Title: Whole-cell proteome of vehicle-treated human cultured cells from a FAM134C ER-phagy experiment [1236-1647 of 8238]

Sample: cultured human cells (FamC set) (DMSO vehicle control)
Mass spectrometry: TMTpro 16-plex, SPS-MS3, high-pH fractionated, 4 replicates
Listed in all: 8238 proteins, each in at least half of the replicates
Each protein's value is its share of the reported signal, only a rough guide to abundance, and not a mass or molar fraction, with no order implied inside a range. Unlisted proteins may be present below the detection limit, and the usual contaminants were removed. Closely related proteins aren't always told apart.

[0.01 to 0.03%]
ABCB1 – ATP-dependent translocase ABCB1
ABCB7 – Iron-sulfur clusters transporter ABCB7, mitochondrial
ABCC4 – ATP-binding cassette sub-family C member 4
ACAA2 – 3-ketoacyl-CoA thiolase, mitochondrial
ACADM – Medium-chain specific acyl-CoA dehydrogenase, mitochondrial
ACSL1 – Long-chain-fatty-acid--CoA ligase 1
ACTR10 – Actin-related protein 10
ADAM9 – Disintegrin and metalloproteinase domain-containing protein 9
ADH5 – Alcohol dehydrogenase class-3
ADK – Adenosine kinase
ADRM1 – Proteasomal ubiquitin receptor ADRM1
AGL – Glycogen debranching enzyme
AGO2 – Protein argonaute-2
AGRN – Agrin
AHCYL1 – S-adenosylhomocysteine hydrolase-like protein 1
AIFM1 – Apoptosis-inducing factor 1, mitochondrial
AIMP2 – Aminoacyl tRNA synthase complex-interacting multifunctional protein 2
AKAP8 – A-kinase anchor protein 8
ALDH3A2 – Aldehyde dehydrogenase family 3 member A2
ANAPC1 – Anaphase-promoting complex subunit 1
ANAPC5 – Anaphase-promoting complex subunit 5
ANAPC7 – Anaphase-promoting complex subunit 7
APEH – Acylamino-acid-releasing enzyme
APEX1 – DNA repair nuclease/redox regulator APEX1
APMAP – Adipocyte plasma membrane-associated protein
ARID1B – AT-rich interactive domain-containing protein 1B
ASAP1 – Arf-GAP with SH3 domain, ANK repeat and PH domain-containing protein 1
ATM – Serine-protein kinase ATM
ATP2B1 – Plasma membrane calcium-transporting ATPase 1
BAG2 – BAG family molecular chaperone regulator 2
BAZ1A – Bromodomain adjacent to zinc finger domain protein 1A
BCAS2 – Pre-mRNA-splicing factor SPF27
BCCIP – BRCA2 and CDKN1A-interacting protein
BPNT1 – 3'(2'),5'-bisphosphate nucleotidase 1
BRD4 – Bromodomain-containing protein 4
BRIX1 – Ribosome biogenesis protein BRX1 homolog
BUB3 – Mitotic checkpoint protein BUB3
BYSL – Bystin
C1QBP – Complement component 1 Q subcomponent-binding protein, mitochondrial
CACYBP – Calcyclin-binding protein
CAMSAP1 – Calmodulin-regulated spectrin-associated protein 1
CAPNS1 – Calpain small subunit 1
CAPZA1 – F-actin-capping protein subunit alpha-1
CCDC88A – Girdin
CCDC93 – Coiled-coil domain-containing protein 93
CD109 – CD109 antigen
CD44 – CD44 antigen
CDC42BPB – Serine/threonine-protein kinase MRCK beta
CDC73 – Parafibromin
CDK12 – Cyclin-dependent kinase 12
CDKN2AIP – CDKN2A-interacting protein
CEP131 – Centrosomal protein of 131 kDa
CEP135 – Centrosomal protein of 135 kDa
CHAF1A – Chromatin assembly factor 1 subunit A
CMAS – N-acylneuraminate cytidylyltransferase
COG1 – Conserved oligomeric Golgi complex subunit 1
COIL – Coilin
COPS2 – COP9 signalosome complex subunit 2
COPS4 – COP9 signalosome complex subunit 4
CPD – Carboxypeptidase D
CPOX – Oxygen-dependent coproporphyrinogen-III oxidase, mitochondrial
CPSF3 – Cleavage and polyadenylation specificity factor subunit 3
CRKL – Crk-like protein
CRTAP – Cartilage-associated protein
CRYBG3 – Very large A-kinase anchor protein
CSNK1A1 – Casein kinase I isoform alpha
CTDSPL2 – CTD small phosphatase-like protein 2
CTTNBP2NL – CTTNBP2 N-terminal-like protein
CUL1 – Cullin-1
CWC22 – Pre-mRNA-splicing factor CWC22 homolog
CWF19L1 – CWF19-like protein 1
CYP51A1 – Lanosterol 14-alpha demethylase
CYRIB – CYFIP-related Rac1 interactor B
DAP3 – Small ribosomal subunit protein mS29
DARS2 – Aspartate--tRNA ligase, mitochondrial
DDAH1 – N(G),N(G)-dimethylarginine dimethylaminohydrolase 1
DDOST – Dolichyl-diphosphooligosaccharide--protein glycosyltransferase 48 kDa subunit
DDX28 – Probable ATP-dependent RNA helicase DDX28
DDX31 – ATP-dependent DNA helicase DDX31
DDX41 – Probable ATP-dependent RNA helicase DDX41
DDX50 – ATP-dependent RNA helicase DDX50
DDX56 – Probable ATP-dependent RNA helicase DDX56
DDX6 – Probable ATP-dependent RNA helicase DDX6
DEK – Protein DEK
DHX57 – Putative ATP-dependent RNA helicase DHX57
DIMT1 – Dimethyladenosine transferase
DLG1 – Disks large homolog 1
DLG5 – Disks large homolog 5
DNAAF5 – Dynein axonemal assembly factor 5
DNAJC10 – DnaJ homolog subfamily C member 10
DNAJC9 – DnaJ homolog subfamily C member 9
DOCK10 – Dedicator of cytokinesis protein 10
DPP3 – Dipeptidyl peptidase 3
DPYSL3 – Dihydropyrimidinase-related protein 3
DSTN – Destrin
DTX3L – E3 ubiquitin-protein ligase DTX3L
ECE1 – Endothelin-converting enzyme 1
EEF1A2 – Elongation factor 1-alpha 2
EFHD2 – EF-hand domain-containing protein D2
EFL1 – Elongation factor-like GTPase 1
EHD4 – EH domain-containing protein 4
EIF2AK4 – eIF-2-alpha kinase GCN2
EIF2B2 – Translation initiation factor eIF2B subunit beta
ELAVL1 – ELAV-like protein 1
ELMO2 – Engulfment and cell motility protein 2
EPHB2 – Ephrin type-B receptor 2
EPS15L1 – Epidermal growth factor receptor substrate 15-like 1
ETFB – Electron transfer flavoprotein subunit beta
EXOC1 – Exocyst complex component 1
EXOC5 – Exocyst complex component 5
EXOC7 – Exocyst complex component 7
EXOC8 – Exocyst complex component 8
EZHIP – EZH inhibitory protein
FABP5 – Fatty acid-binding protein 5
FADS2 – Acyl-CoA 6-desaturase
FAF2 – FAS-associated factor 2
FAM136A – Protein FAM136A
FASTKD2 – FAST kinase domain-containing protein 2, mitochondrial
FAT1 – Protocadherin Fat 1
FHL2 – Four and a half LIM domains protein 2
FLOT2 – Flotillin-2
G3BP2 – Ras GTPase-activating protein-binding protein 2
GEMIN4 – Gem-associated protein 4
GLOD4 – Glyoxalase domain-containing protein 4
GNPDA1 – Glucosamine-6-phosphate deaminase 1
GPKOW – G-patch domain and KOW motifs-containing protein
GRIPAP1 – GRIP1-associated protein 1
GSN – Gelsolin
GSR – Glutathione reductase, mitochondrial
GTF2E2 – Transcription initiation factor IIE subunit beta
GTF3C3 – General transcription factor 3C polypeptide 3
H1-0 – Histone H1.0
HBS1L – HBS1-like protein
HEATR5B – HEAT repeat-containing protein 5B
HGS – Hepatocyte growth factor-regulated tyrosine kinase substrate
HIBCH – 3-hydroxyisobutyryl-CoA hydrolase, mitochondrial
HM13 – Signal peptide peptidase
HMGB2 – High mobility group protein B2
HNRNPA0 – Heterogeneous nuclear ribonucleoprotein A0
HSPA14 – Heat shock 70 kDa protein 14
IDH3A – Isocitrate dehydrogenase [NAD] subunit alpha, mitochondrial
IFI16 – Gamma-interferon-inducible protein 16
IKBIP – Inhibitor of nuclear factor kappa-B kinase-interacting protein
INF2 – Inverted formin-2
INPPL1 – Phosphatidylinositol 3,4,5-trisphosphate 5-phosphatase 2
IPO11 – Importin-11
ITGA2 – Integrin alpha-2
ITGAV – Integrin alpha-V
ITSN2 – Intersectin-2
IVD – Isovaleryl-CoA dehydrogenase, mitochondrial
JMJD1C – Probable JmjC domain-containing histone demethylation protein 2C
KDM2A – Lysine-specific demethylase 2A
KIAA1217 – Sickle tail protein homolog
KIDINS220 – Kinase D-interacting substrate of 220 kDa
KIF1B – Kinesin-like protein KIF1B
KIF21A – Kinesin-like protein KIF21A
KPNA6 – Importin subunit alpha-7
KRR1 – KRR1 small subunit processome component homolog
LACTB – Serine beta-lactamase-like protein LACTB, mitochondrial
LARP4 – La-related protein 4
LARS2 – Leucine--tRNA ligase, mitochondrial
LEMD3 – Inner nuclear membrane protein Man1
LMAN1 – Protein ERGIC-53
LRBA – Lipopolysaccharide-responsive and beige-like anchor protein
LSG1 – Large subunit GTPase 1 homolog
LSS – Lanosterol synthase
LYAR – Cell growth-regulating nucleolar protein
MAP2K2 – Dual specificity mitogen-activated protein kinase kinase 2
MAP2K3 – Dual specificity mitogen-activated protein kinase kinase 3
MAPKAPK3 – MAP kinase-activated protein kinase 3
MAPRE1 – Microtubule-associated protein RP/EB family member 1
MARK2 – Serine/threonine-protein kinase MARK2
MCM3AP – Germinal-center associated nuclear protein
MED12 – Mediator of RNA polymerase II transcription subunit 12
MED23 – Mediator of RNA polymerase II transcription subunit 23
MED24 – Mediator of RNA polymerase II transcription subunit 24
METAP2 – Methionine aminopeptidase 2
METTL3 – N(6)-adenosine-methyltransferase catalytic subunit METTL3
MFN1 – Mitofusin-1
MICAL3 – [F-actin]-monooxygenase MICAL3
MISP – Mitotic interactor and substrate of PLK1
MLEC – Malectin
MLH1 – DNA mismatch repair protein Mlh1
MMS19 – MMS19 nucleotide excision repair protein homolog
MMUT – Methylmalonyl-CoA mutase, mitochondrial
MOGS – Mannosyl-oligosaccharide glucosidase
MON2 – Protein MON2 homolog
MRC2 – C-type mannose receptor 2
MRPL1 – Large ribosomal subunit protein uL1m
MRPL11 – Large ribosomal subunit protein uL11m
MRPL37 – Large ribosomal subunit protein mL37
MRPL47 – Large ribosomal subunit protein uL29m
MRPS27 – Small ribosomal subunit protein mS27
MRPS31 – Small ribosomal subunit protein mS31
MRPS5 – Small ribosomal subunit protein uS5m
MTDH – Protein LYRIC
MTHFD2 – Bifunctional methylenetetrahydrofolate dehydrogenase/cyclohydrolase, mitochondrial
MTPAP – Poly(A) RNA polymerase, mitochondrial
MTR – Methionine synthase
MYLK – Myosin light chain kinase, smooth muscle
NAA10 – N-alpha-acetyltransferase 10
NAP1L4 – Nucleosome assembly protein 1-like 4
NBN – Nibrin
NCAPG2 – Condensin-2 complex subunit G2
NDUFS3 – NADH dehydrogenase [ubiquinone] iron-sulfur protein 3, mitochondrial
NELFB – Negative elongation factor B
NFKB1 – Nuclear factor NF-kappa-B p105 subunit
NFS1 – Cysteine desulfurase
NHERF1 – Na(+)/H(+) exchange regulatory cofactor NHE-RF1
NKRF – NF-kappa-B-repressing factor
NMD3 – 60S ribosomal export protein NMD3
NMT1 – Glycylpeptide N-tetradecanoyltransferase 1
NOA1 – Nitric oxide-associated protein 1
NOC4L – Nucleolar complex protein 4 homolog
NOP16 – Nucleolar protein 16
NPC2 – NPC intracellular cholesterol transporter 2
NUP85 – Nuclear pore complex protein Nup85
OSBP – Oxysterol-binding protein 1
P3H1 – Prolyl 3-hydroxylase 1
P4HA2 – Prolyl 4-hydroxylase subunit alpha-2
PAF1 – RNA polymerase II-associated factor 1 homolog
PAFAH1B1 – Platelet-activating factor acetylhydrolase IB subunit beta
PAK4 – Serine/threonine-protein kinase PAK 4
PAPOLA – Poly(A) polymerase alpha
PAPSS1 – Bifunctional 3'-phosphoadenosine 5'-phosphosulfate synthase 1
PBK – Lymphokine-activated killer T-cell-originated protein kinase
PCBP2 – Poly(rC)-binding protein 2
PCK2 – Phosphoenolpyruvate carboxykinase [GTP], mitochondrial
PCNT – Pericentrin
PCYOX1 – Prenylcysteine oxidase 1
PDHX – Pyruvate dehydrogenase protein X component, mitochondrial
PDLIM5 – PDZ and LIM domain protein 5
PDLIM7 – PDZ and LIM domain protein 7
PELP1 – Proline-, glutamic acid- and leucine-rich protein 1
PFKFB2 – 6-phosphofructo-2-kinase/fructose-2,6-bisphosphatase 2
PGM2 – Phosphopentomutase
PGRMC1 – Membrane-associated progesterone receptor component 1
PHIP – PH-interacting protein
PHLDB1 – Pleckstrin homology-like domain family B member 1
PHLDB2 – Pleckstrin homology-like domain family B member 2
PITRM1 – Presequence protease, mitochondrial
PLRG1 – Pleiotropic regulator 1
PLS1 – Plastin-1
PMPCB – Mitochondrial-processing peptidase subunit beta
PMS2 – Mismatch repair endonuclease PMS2
PNP – Purine nucleoside phosphorylase
PODXL – Podocalyxin
POLR1E – DNA-directed RNA polymerase I subunit RPA49
POLRMT – DNA-directed RNA polymerase, mitochondrial
POM121C – Nuclear envelope pore membrane protein POM 121C
PPAN – Suppressor of SWI4 1 homolog
PPAT – Amidophosphoribosyltransferase
PPP1R13L – RelA-associated inhibitor
PPP2R1B – Serine/threonine-protein phosphatase 2A 65 kDa regulatory subunit A beta isoform
PPP2R5D – Serine/threonine-protein phosphatase 2A 56 kDa regulatory subunit delta isoform
PPP4R1 – Serine/threonine-protein phosphatase 4 regulatory subunit 1
PPP4R3A – Serine/threonine-protein phosphatase 4 regulatory subunit 3A
PPP5C – Serine/threonine-protein phosphatase 5
PPP6R3 – Serine/threonine-protein phosphatase 6 regulatory subunit 3
PREPL – Prolyl endopeptidase-like
PRMT5 – Protein arginine N-methyltransferase 5
PRPF19 – Pre-mRNA-processing factor 19
PRPF4 – U4/U6 small nuclear ribonucleoprotein Prp4
PRR11 – Proline-rich protein 11
PRRC1 – Protein PRRC1
PSAT1 – Phosphoserine aminotransferase
PSMA3 – Proteasome subunit alpha type-3
PSMA4 – Proteasome subunit alpha type-4
PSMA6 – Proteasome subunit alpha type-6
PSMB7 – Proteasome subunit beta type-7
PSMD4 – 26S proteasome non-ATPase regulatory subunit 4
PSME2 – Proteasome activator complex subunit 2
PYCR1 – Pyrroline-5-carboxylate reductase 1, mitochondrial
QSOX2 – Sulfhydryl oxidase 2
RAB10 – Ras-related protein Rab-10
RAB11B – Ras-related protein Rab-11B
RAB11FIP1 – Rab11 family-interacting protein 1
RAB2A – Ras-related protein Rab-2A
RAB34 – Ras-related protein Rab-34
RABGAP1 – Rab GTPase-activating protein 1
RAC1 – Ras-related C3 botulinum toxin substrate 1
RAD21 – Double-strand-break repair protein rad21 homolog
RAE1 – mRNA export factor RAE1
RASA2 – Ras GTPase-activating protein 2
RB1 – Retinoblastoma-associated protein
RBBP4 – Histone-binding protein RBBP4
RBM15 – RNA-binding protein 15
RBM34 – RNA-binding protein 34
RBM4B – RNA-binding protein 4B
RCN1 – Reticulocalbin-1
REXO2 – Oligoribonuclease, mitochondrial
REXO4 – RNA exonuclease 4
RFC2 – Replication factor C subunit 2
RFC3 – Replication factor C subunit 3
RHOT2 – Mitochondrial Rho GTPase 2
RIC8A – Chaperone Ric-8A
RICTOR – Rapamycin-insensitive companion of mTOR
RMDN1 – Regulator of microtubule dynamics protein 1
RNH1 – Ribonuclease inhibitor
RNPEP – Aminopeptidase B
RPL13 – Large ribosomal subunit protein eL13
RPL15 – Large ribosomal subunit protein eL15
RPL18 – Large ribosomal subunit protein eL18
RPL34 – Large ribosomal subunit protein eL34
RPS24 – Small ribosomal subunit protein eS24
RPS8 – Small ribosomal subunit protein eS8
RRAS2 – Ras-related protein R-Ras2
RSBN1L – Lysine-specific demethylase RSBN1L
RTF1 – RNA polymerase-associated protein RTF1 homolog
SACM1L – Phosphatidylinositol-3-phosphatase SAC1
SAMHD1 – Deoxynucleoside triphosphate triphosphohydrolase SAMHD1
SAR1A – Small COPII coat GTPase SAR1A
SARNP – SAP domain-containing ribonucleoprotein
SCAF8 – SR-related and CTD-associated factor 8
SEC22B – Vesicle-trafficking protein SEC22b
SEC23B – Protein transport protein Sec23B
SEC61A1 – Protein transport protein Sec61 subunit alpha isoform 1
SEH1L – Nucleoporin SEH1
SEPTIN10 – Septin-10
SF3A2 – Splicing factor 3A subunit 2
SGTA – Small glutamine-rich tetratricopeptide repeat-containing protein alpha
SH3BP4 – SH3 domain-binding protein 4
SH3KBP1 – SH3 domain-containing kinase-binding protein 1
SHCBP1 – SHC SH2 domain-binding protein 1
SKIC2 – Superkiller complex protein 2
SKP1 – S-phase kinase-associated protein 1
SLC12A4 – Solute carrier family 12 member 4
SLC1A5 – Neutral amino acid transporter B(0)
SLC25A12 – Electrogenic aspartate/glutamate antiporter SLC25A12, mitochondrial
SLC25A5 – ADP/ATP translocase 2
SLC27A4 – Long-chain fatty acid transport protein 4
SLC4A1AP – Kanadaptin
SMARCD2 – SWI/SNF-related matrix-associated actin-dependent regulator of chromatin subfamily D member 2
SMC5 – Structural maintenance of chromosomes protein 5
SMC6 – Structural maintenance of chromosomes protein 6
SNX6 – Sorting nexin-6
SNX8 – Sorting nexin-8
SOD1 – Superoxide dismutase [Cu-Zn]
SQLE – Squalene monooxygenase
SRBD1 – S1 RNA-binding domain-containing protein 1
SRFBP1 – Serum response factor-binding protein 1
SRP9 – Signal recognition particle 9 kDa protein
SRPK2 – SRSF protein kinase 2
SRRM1 – Serine/arginine repetitive matrix protein 1
SRSF7 – Serine/arginine-rich splicing factor 7
STAG2 – Cohesin subunit SA-2
STAT3 – Signal transducer and activator of transcription 3
STAU2 – Double-stranded RNA-binding protein Staufen homolog 2
STK10 – Serine/threonine-protein kinase 10
STRBP – Spermatid perinuclear RNA-binding protein
STT3A – Dolichyl-diphosphooligosaccharide--protein glycosyltransferase subunit STT3A
STXBP3 – Syntaxin-binding protein 3
SUB1 – Activated RNA polymerase II transcriptional coactivator p15
SWAP70 – Switch-associated protein 70
TACC3 – Transforming acidic coiled-coil-containing protein 3
TAF15 – TATA-binding protein-associated factor 2N
TAGLN – Transgelin
TATDN1 – Deoxyribonuclease TATDN1
TBC1D4 – TBC1 domain family member 4
TBCD – Tubulin-specific chaperone D
TBL2 – Transducin beta-like protein 2
TBL3 – Transducin beta-like protein 3
TCEA1 – Transcription elongation factor A protein 1
TCF20 – Transcription factor 20
TFIP11 – Tuftelin-interacting protein 11
TIAL1 – Nucleolysin TIAR
TIMELESS – Protein timeless homolog
TIMM50 – Mitochondrial import inner membrane translocase subunit TIM50
TK1 – Thymidine kinase, cytosolic
TM9SF3 – Transmembrane 9 superfamily member 3
TMX3 – Protein disulfide-isomerase TMX3
TNS3 – Tensin-3
TOMM34 – Mitochondrial import receptor subunit TOM34
TOMM40 – Mitochondrial import receptor subunit TOM40 homolog
TOPBP1 – DNA topoisomerase 2-binding protein 1
TOR1AIP1 – Torsin-1A-interacting protein 1
TRA2B – Transformer-2 protein homolog beta
TRIM33 – E3 ubiquitin-protein ligase TRIM33
TRIP10 – Cdc42-interacting protein 4
TRIP13 – Pachytene checkpoint protein 2 homolog
TRMT6 – tRNA (adenine(58)-N(1))-methyltransferase non-catalytic subunit TRM6
TTC1 – Tetratricopeptide repeat protein 1
TTLL12 – Tubulin--tyrosine ligase-like protein 12
TUBGCP2 – Gamma-tubulin complex component 2
TWF1 – Twinfilin-1
TWF2 – Twinfilin-2
TXNDC12 – Thioredoxin domain-containing protein 12
UBE3A – Ubiquitin-protein ligase E3A
UBR1 – E3 ubiquitin-protein ligase UBR1
UMPS – Uridine 5'-monophosphate synthase
UTP11 – Probable U3 small nucleolar RNA-associated protein 11
UTP15 – U3 small nucleolar RNA-associated protein 15 homolog
UTP18 – U3 small nucleolar RNA-associated protein 18 homolog
UTP25 – U3 small nucleolar RNA-associated protein 25 homolog
VDAC3 – Non-selective voltage-gated ion channel VDAC3
VIRMA – Protein virilizer homolog
VPS13A – Intermembrane lipid transfer protein VPS13A
VRK1 – Serine/threonine-protein kinase VRK1
WASHC2A – WASH complex subunit 2A
WASHC4 – WASH complex subunit 4
WDR46 – WD repeat-containing protein 46
XPNPEP1 – Xaa-Pro aminopeptidase 1
YARS2 – Tyrosine--tRNA ligase, mitochondrial
YES1 – Tyrosine-protein kinase Yes
YKT6 – Synaptobrevin homolog YKT6
ZC3HAV1 – Zinc finger CCCH-type antiviral protein 1
ZMYM3 – Zinc finger MYM-type protein 3
ZMYND8 – MYND-type zinc finger-containing chromatin reader ZMYND8
ZNF106 – Zinc finger protein 106
ZNF512 – Zinc finger protein 512
ZNF609 – Zinc finger protein 609
ZPR1 – Zinc finger protein ZPR1